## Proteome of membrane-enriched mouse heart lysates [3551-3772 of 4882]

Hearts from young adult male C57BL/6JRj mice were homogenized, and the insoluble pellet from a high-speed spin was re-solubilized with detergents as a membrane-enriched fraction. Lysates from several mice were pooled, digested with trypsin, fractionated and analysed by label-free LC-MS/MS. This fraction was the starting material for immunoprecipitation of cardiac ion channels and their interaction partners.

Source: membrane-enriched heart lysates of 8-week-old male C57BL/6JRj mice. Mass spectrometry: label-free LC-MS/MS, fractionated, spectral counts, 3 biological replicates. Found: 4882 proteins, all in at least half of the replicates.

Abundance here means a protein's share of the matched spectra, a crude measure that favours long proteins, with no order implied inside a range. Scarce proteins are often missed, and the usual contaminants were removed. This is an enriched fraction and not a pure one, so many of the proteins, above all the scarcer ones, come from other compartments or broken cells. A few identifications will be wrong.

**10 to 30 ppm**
• Abcb9, ABC-type oligopeptide transporter ABCB9: usual location: lysosome
• Abr, Active breakpoint cluster region-related protein: usual location: cell projection and dendritic spine
• Acot8, Acyl-coenzyme A thioesterase 8: usual location: peroxisome
• Agt, Angiotensinogen: usual location: secreted
• Agtpbp1, Cytosolic carboxypeptidase 1: usual location: cytoplasm and cytosol
• Akap10, A-kinase anchor protein 10, mitochondrial: usual location: mitochondrion and membrane
• Aldh1l1, Cytosolic 10-formyltetrahydrofolate dehydrogenase: usual location: cytoplasm and cytosol
• Alg13, UDP-N-acetylglucosamine transferase subunit ALG13: usual location: endoplasmic reticulum
• Alg2, Alpha-1,3/1,6-mannosyltransferase ALG2: usual location: endoplasmic reticulum
• Alkbh7, Alpha-ketoglutarate-dependent dioxygenase alkB homolog 7, mitochondrial: usual location: mitochondrion
• Angel2, Protein angel homolog 2
• Ankle2, Ankyrin repeat and LEM domain-containing protein 2: usual location: endoplasmic reticulum
• Ankrd13a, Ankyrin repeat domain-containing protein 13A: usual location: cell membrane and late endosome
• Ankrd28, Serine/threonine-protein phosphatase 6 regulatory ankyrin repeat subunit A: usual location: nucleus and nucleoplasm
• Apbb1, Amyloid beta precursor protein binding family B member 1: usual location: cell membrane and cytoplasm
• Arhgap45, Rho GTPase-activating protein 45: usual location: cytoplasm and cell projection
• Arhgap5, Rho GTPase-activating protein 5: usual location: cytoplasm and cell membrane
• Arhgef6, Rho guanine nucleotide exchange factor 6: usual location: cell projection and lamellipodium
• Atrx, Transcriptional regulator ATRX: usual location: nucleus and chromosome
• B4galt1, Beta-1,4-galactosyltransferase 1: usual location: Golgi and cell membrane
• B4gat1, Beta-1,4-glucuronyltransferase 1: usual location: Golgi
• Bcas3, BCAS3 microtubule associated cell migration factor: usual location: nucleus and cytoplasm
• Bst1, ADP-ribosyl cyclase/cyclic ADP-ribose hydrolase 2: usual location: cell membrane
• Carhsp1, Calcium-regulated heat stable protein 1: usual location: cytoplasm and p-body
• Ccar1, Cell division cycle and apoptosis regulator protein 1: usual location: cytoplasm and perinuclear region
• Ccdc25, Coiled-coil domain-containing protein 25: usual location: cell membrane and endomembrane system
• Cdc16, Cell division cycle protein 16 homolog
• Cdc42bpa, Serine/threonine-protein kinase MRCK alpha: usual location: cytoplasm and cell projection
• Cdipt, CDP-diacylglycerol--inositol 3-phosphatidyltransferase: usual location: endoplasmic reticulum and cell membrane
• Cdk11b, Cyclin-dependent kinase 11B
• Cept1, Choline/ethanolaminephosphotransferase 1: usual location: endoplasmic reticulum and nucleus
• Cherp, Calcium homeostasis endoplasmic reticulum protein: usual location: cytoplasm and perinuclear region
• Ciao1, Probable cytosolic iron-sulfur protein assembly protein CIAO1: usual location: cytoplasm
• Ciao3, Cytosolic iron-sulfur assembly component 3
• Clcn4, H(+)/Cl(-) exchange transporter 4: usual location: early endosome membrane and late endosome membrane
• Cnpy4, Protein canopy homolog 4: usual location: secreted
• Col1a2, Collagen alpha-2(I) chain: usual location: secreted and extracellular space
• Coq8b, Atypical kinase COQ8B, mitochondrial: usual location: mitochondrion and cytoplasm
• Cpeb3, Cytoplasmic polyadenylation element-binding protein 3: usual location: cytoplasm and nucleus
• Cryzl1, Quinone oxidoreductase-like protein 1: usual location: early endosome
• Csnk2b, Casein kinase II subunit beta: usual location: nucleus
• Cstf2, Cleavage stimulation factor subunit 2: usual location: nucleus
• Ctnna2, Catenin alpha-2: usual location: cell membrane and cytoplasm
• Cul4b, Cullin-4B: usual location: cytoplasm and nucleus
• Cuta, Protein CutA
• Cutc, Copper homeostasis protein cutC homolog: usual location: cytoplasm and nucleus
• Cyp51a1, Lanosterol 14-alpha demethylase: usual location: endoplasmic reticulum and microsome membrane
• Dab2ip, Disabled homolog 2-interacting protein: usual location: cytoplasm and cell membrane
• Dbh, Dopamine beta-hydroxylase: usual location: cytoplasmic vesicle and secretory vesicle lumen
• Dcun1d1, DCN1-like protein 1: usual location: nucleus and cytoplasm
• Dennd10, DENN domain-containing protein 10: usual location: late endosome
• Dhrs3, Short-chain dehydrogenase/reductase 3: usual location: membrane
• Dtx3l, E3 ubiquitin-protein ligase DTX3L: usual location: cytoplasm and nucleus
• Efnb3, Ephrin-B3: usual location: membrane
• Eif2b2, Translation initiation factor eIF2B subunit beta: usual location: cytoplasm and cytosol
• Elmo1, Engulfment and cell motility protein 1: usual location: cytoplasm and cell membrane
• Emc6, ER membrane protein complex subunit 6: usual location: endoplasmic reticulum
• Enpp1, Ectonucleotide pyrophosphatase/phosphodiesterase family member 1: usual location: cell membrane and basolateral cell membrane
• Eral1, GTPase Era, mitochondrial: usual location: mitochondrion
• Gatc, Glutamyl-tRNA(Gln) amidotransferase subunit C, mitochondrial: usual location: mitochondrion
• Gcc2, GRIP and coiled-coil domain-containing protein 2: usual location: cytoplasm and Golgi
• Gfod1, Glucose-fructose oxidoreductase domain-containing protein 1: usual location: secreted
• Gmppa, Mannose-1-phosphate guanylyltransferase regulatory subunit alpha: usual location: cytoplasm
• Gnai1, Guanine nucleotide-binding protein G(i) subunit alpha-1: usual location: nucleus and cytoplasm
• Gnb5, Guanine nucleotide-binding protein subunit beta-5: usual location: membrane
• Golga7, Golgin subfamily A member 7: usual location: Golgi
• Grwd1, Glutamate-rich WD repeat-containing protein 1: usual location: nucleus and nucleolus
• Gsdmd, Gasdermin-D: usual location: cytoplasm and cytosol
• Gstt3, Glutathione S-transferase theta-3: usual location: cytoplasm
• Gtpbp4, GTP-binding protein 4: usual location: nucleus and nucleolus
• Hdgfl3, Hepatoma-derived growth factor-related protein 3: usual location: nucleus
• Heatr5a, HEAT repeat-containing protein 5A
• Hip1r, Huntingtin-interacting protein 1-related protein: usual location: cytoplasm and perinuclear region
• Hook1, Protein Hook homolog 1: usual location: cytoplasm and cytoskeleton
• Hspa13, Heat shock 70 kDa protein 13: usual location: microsome and endoplasmic reticulum
• Hspb3, Heat shock protein beta-3: usual location: cytoplasm and nucleus
• Ifit1, Antiviral innate immune response effector IFIT1: usual location: cytoplasm
• Immp2l, Mitochondrial inner membrane protease subunit 2: usual location: mitochondrion
• Inpp4a, Inositol polyphosphate-4-phosphatase type I A: usual location: early endosome membrane and recycling endosome membrane
• Iqsec1, IQ motif and SEC7 domain-containing protein 1: usual location: cytoplasm and nucleus
• Jagn1, Protein jagunal homolog 1: usual location: endoplasmic reticulum
• Kif1b, Kinesin-like protein KIF1B: usual location: cytoplasm and cytoskeleton
• Kras, GTPase KRas: usual location: cell membrane and endomembrane system
• Larp4b, La-related protein 4B: usual location: cytoplasm and cytosol
• Lgals3bp, Galectin-3-binding protein: usual location: secreted and extracellular space
• Lxn, Latexin: usual location: cytoplasm
• Man2a2, Alpha-mannosidase 2x: usual location: Golgi
• Map1lc3a, Microtubule-associated protein 1 light chain 3 alpha: usual location: endomembrane system and cytoplasmic vesicle
• Map4k4, Mitogen-activated protein kinase kinase kinase kinase 4: usual location: cytoplasm
• Mapk9/Mapk10, Mitogen-activated protein kinase 9: usual location: cytoplasm and nucleus
• Mgrn1, E3 ubiquitin-protein ligase MGRN1: usual location: early endosome and cytoplasm
• Mief1, Mitochondrial dynamics protein MID51: usual location: mitochondrion
• Mien1, Migration and invasion enhancer 1: usual location: cytoplasm and cytosol
• Mme, Neprilysin: usual location: cell membrane
• Mob1a/Mob1b, MOB kinase activator 1A
• Mrm1, rRNA methyltransferase 1, mitochondrial: usual location: mitochondrion
• Mrpl48, Large ribosomal subunit protein mL48: usual location: mitochondrion
• Mrps18a, Large ribosomal subunit protein mL66: usual location: mitochondrion
• Mtrf1l, Peptide chain release factor 1-like, mitochondrial: usual location: mitochondrion
• Naa10, N-alpha-acetyltransferase 10: usual location: cytoplasm and nucleus
• Ndrg4, Protein NDRG4: usual location: cytoplasm and cytosol
• Nhp2, H/ACA ribonucleoprotein complex subunit 2: usual location: nucleus and nucleolus
• Ntn1, Netrin-1: usual location: secreted and cytoplasm
• Nudt16, U8 snoRNA-decapping enzyme: usual location: nucleus and nucleolus
• Nufip2, FMR1-interacting protein NUFIP2: usual location: nucleus and cytoplasm
• Nxf1, Nuclear RNA export factor 1: usual location: nucleus and nucleoplasm
• Ogfr, Opioid growth factor receptor: usual location: cytoplasm and nucleus
• P01864, Ig gamma-2A chain C region secreted form: usual location: secreted
• Paip1, Polyadenylate-binding protein-interacting protein 1: usual location: cytoplasm
• Pde12, 2',5'-phosphodiesterase 12: usual location: mitochondrion
• Pdk3, [Pyruvate dehydrogenase (acetyl-transferring)] kinase isozyme 3, mitochondrial: usual location: mitochondrion
• Pds5a, Sister chromatid cohesion protein PDS5 homolog A: usual location: nucleus
• Pfn2, Profilin-2: usual location: cytoplasm and cytoskeleton
• Pgap1, GPI inositol-deacylase: usual location: endoplasmic reticulum
• Phf2, Lysine-specific demethylase PHF2: usual location: nucleus and nucleolus
• Pick1, PRKCA-binding protein: usual location: cytoplasm and perinuclear region
• Pip4k2b, Phosphatidylinositol 5-phosphate 4-kinase type-2 beta: usual location: endoplasmic reticulum and cell membrane
• Pitpnm2, Membrane-associated phosphatidylinositol transfer protein 2: usual location: endomembrane system and cytoplasm
• Pkig, cAMP-dependent protein kinase inhibitor gamma
• Plekhf1, Pleckstrin homology domain-containing family F member 1: usual location: nucleus and cytoplasm
• Plekhm2, Pleckstrin homology domain-containing family M member 2: usual location: cytoplasm and lysosome
• Plscr3, Phospholipid scramblase 3: usual location: mitochondrion and nucleus
• Pnpla2, Patatin-like phospholipase domain-containing protein 2: usual location: lipid droplet and cell membrane
• Ppie, Peptidyl-prolyl cis-trans isomerase E: usual location: nucleus
• Ppm1j, Protein phosphatase 1J
• Ppp1cc, Serine/threonine-protein phosphatase PP1-gamma catalytic subunit: usual location: cytoplasm and nucleus
• Ppp1r13b, Apoptosis-stimulating of p53 protein 1: usual location: cytoplasm and nucleus
• Ppp2r5e, Serine/threonine-protein phosphatase 2A 56 kDa regulatory subunit epsilon isoform: usual location: cytoplasm
• Ppp3cb, Serine/threonine-protein phosphatase 2B catalytic subunit beta isoform: usual location: cytoplasm
• Prelid3b, PRELI domain containing protein 3B
• Prepl, Prolyl endopeptidase-like: usual location: cytoplasm and cytosol
• Prpf40a, Pre-mRNA-processing factor 40 homolog A: usual location: nucleus
• Psmb10, Proteasome subunit beta type-10: usual location: cytoplasm and nucleus
• Pter, N-acetyltaurine hydrolase: usual location: cytoplasm and cytosol
• Ptgds, Prostaglandin-H2 D-isomerase: usual location: rough endoplasmic reticulum and nucleus
• Ptms, Parathymosin
• Ptp4a2, Protein tyrosine phosphatase type IVA 2: usual location: cell membrane and early endosome
• Ptpn6, Tyrosine-protein phosphatase non-receptor type 6: usual location: cytoplasm and nucleus
• Ptprg, Receptor-type tyrosine-protein phosphatase gamma: usual location: membrane
• Pum1, Pumilio homolog 1: usual location: cytoplasm and p-body
• Q8BN57, Protein C3orf33 homolog: usual location: membrane
• Rab23, Ras-related protein Rab-23: usual location: cell membrane and cytoplasm
• Rabl6, Rab-like protein 6: usual location: nucleus and cytoplasm
• Rasgrp2, RAS guanyl-releasing protein 2: usual location: cytoplasm and cytosol
• Rbm25, RNA-binding protein 25: usual location: nucleus and cytoplasm
• Rbm26, RNA-binding protein 26
• Rbp4, Retinol-binding protein 4: usual location: secreted
• Rbx1, E3 ubiquitin-protein ligase RBX1: usual location: cytoplasm and nucleus
• Rgs6, Regulator of G-protein signaling 6: usual location: cytoplasm and cytosol
• Ric8a, Chaperone Ric-8A: usual location: cytoplasm and cell cortex
• Rit1, GTP-binding protein Rit1: usual location: cell membrane
• Rnaset2b/Rnaset2a, Ribonuclease T2-B: usual location: secreted and lysosome
• Rnf123, E3 ubiquitin-protein ligase RNF123: usual location: cytoplasm
• Rnf213, E3 ubiquitin-protein ligase RNF213: usual location: cytoplasm and cytosol
• Rnf7, RING-box protein 2: usual location: cytoplasm and nucleus
• Robo4, Roundabout homolog 4
• Rpa3, Replication protein A 14 kDa subunit: usual location: nucleus
• Rpl22l1, Ribosomal protein eL22-like 1
• Rps6kb2, Ribosomal protein S6 kinase beta-2: usual location: cytoplasm and nucleus
• Rpusd4, Pseudouridylate synthase RPUSD4, mitochondrial: usual location: mitochondrion and nucleus
• Rtf1, RNA polymerase-associated protein RTF1 homolog: usual location: nucleus and nucleoplasm
• S100a16, Protein S100-A16: usual location: nucleus and nucleolus
• Scoc, Short coiled-coil protein: usual location: Golgi and cytoplasm
• Sdhaf4, Succinate dehydrogenase assembly factor 4, mitochondrial: usual location: mitochondrion
• Sdsl, Serine dehydratase-like
• Sec61a1, Protein transport protein Sec61 subunit alpha isoform 1: usual location: endoplasmic reticulum
• Sec61b, Protein transport protein Sec61 subunit beta: usual location: endoplasmic reticulum
• Septin10, Septin-10: usual location: cytoplasm and cytoskeleton
• Sestd1, SEC14 domain and spectrin repeat-containing protein 1
• Sf3b5, Splicing factor 3B subunit 5: usual location: nucleus
• Shc1, SHC-transforming protein 1: usual location: cytoplasm and cell junction
• Sik3, Serine/threonine-protein kinase SIK3: usual location: cytoplasm
• Sirt4, NAD-dependent protein lipoamidase sirtuin-4, mitochondrial: usual location: mitochondrion
• Skt, Sickle tail protein: usual location: cytoplasm and cytoskeleton
• Slc16a10, Monocarboxylate transporter 10: usual location: cell membrane and basolateral cell membrane
• Sltm, SAFB-like transcription modulator: usual location: nucleus
• Smurf1, E3 ubiquitin-protein ligase SMURF1: usual location: cytoplasm and cell membrane
• Snap91, Clathrin coat assembly protein AP180: usual location: cell membrane and membrane
• Spcs1, Signal peptidase complex subunit 1: usual location: endoplasmic reticulum
• Src, Proto-oncogene tyrosine-protein kinase Src: usual location: cell membrane and mitochondrion
• Srm, Spermidine synthase
• St3gal6, Type 2 lactosamine alpha-2,3-sialyltransferase: usual location: Golgi
• Stag2, Cohesin subunit SA-2: usual location: nucleus and chromosome
• Stard3, StAR-related lipid transfer protein 3: usual location: late endosome membrane
• Stat6, Signal transducer and transcription activator 6: usual location: cytoplasm and nucleus
• Sting1, Stimulator of interferon genes protein: usual location: endoplasmic reticulum and cytoplasm
• Stxbp5, Syntaxin-binding protein 5: usual location: cytoplasm and cell membrane
• Sugp2, SURP and G-patch domain-containing protein 2: usual location: nucleus
• Synj1, Synaptojanin-1: usual location: cytoplasm and perinuclear region
• Sytl4, Synaptotagmin-like protein 4: usual location: membrane and cytoplasmic vesicle
• Tax1bp3, Tax1-binding protein 3: usual location: cytoplasm and nucleus
• Tbcc, Tubulin-specific chaperone C: usual location: cytoplasm
• Tbcel, Tubulin-specific chaperone cofactor E-like protein: usual location: cytoplasm and cytoskeleton
• Tbl1x/Tbl1xr1, F-box-like/WD repeat-containing protein TBL1X: usual location: nucleus
• Tek, Angiopoietin-1 receptor: usual location: cell membrane and cell junction
• Tex2, Testis-expressed protein 2: usual location: endoplasmic reticulum and nucleus
• Tmem109, Voltage-gated monoatomic cation channel TMEM109: usual location: nucleus and endoplasmic reticulum
• Tmem160, Transmembrane protein 160: usual location: mitochondrion
• Tomm6, Mitochondrial import receptor subunit TOM6 homolog: usual location: mitochondrion
• Top3b, DNA topoisomerase 3-beta-1
• Trappc6b, Trafficking protein particle complex subunit 6B: usual location: Golgi and endoplasmic reticulum
• Trp53i11, Tumor protein p53-inducible protein 11: usual location: membrane
• Tsc1, Hamartin: usual location: lysosome and cytoplasm
• Txndc15, Thioredoxin domain-containing protein 15: usual location: cell projection and cilium membrane
• Ube2i, SUMO-conjugating enzyme UBC9: usual location: nucleus and cytoplasm
• Ulk3, Serine/threonine-protein kinase ULK3: usual location: cytoplasm
• Upk3b, Uroplakin-3b: usual location: cell membrane
• Uros, Uroporphyrinogen-III synthase: usual location: cytoplasm and cytosol
• Vamp2, Vesicle-associated membrane protein 2: usual location: cytoplasmic vesicle and secretory vesicle
• Vcan, Versican core protein: usual location: secreted and extracellular space
• Vps16, Vacuolar protein sorting-associated protein 16 homolog: usual location: late endosome membrane and lysosome
• Vps37b, Vacuolar protein sorting-associated protein 37B: usual location: late endosome membrane
• Vps41, Vacuolar protein sorting-associated protein 41 homolog: usual location: endosome membrane and late endosome membrane
• Wasl, Actin nucleation-promoting factor WASL: usual location: cytoplasm and cytoskeleton
• Wdsub1, WD repeat, SAM and U-box domain-containing protein 1
• Wnk2, Serine/threonine-protein kinase WNK2: usual location: cytoplasm and cell membrane
• Xrn2, 5'-3' exoribonuclease 2: usual location: nucleus and nucleolus
• Ythdc2, 3'-5' RNA helicase YTHDC2: usual location: cytoplasm and perinuclear region
• Zc3h15, Zinc finger CCCH domain-containing protein 15: usual location: cytoplasm and nucleus
• Zfand1, AN1-type zinc finger protein 1: usual location: cytoplasm and stress granule
• Znf326, DBIRD complex subunit ZNF326: usual location: nucleus
• Zzef1, Zinc finger ZZ-type and EF-hand domain-containing protein 1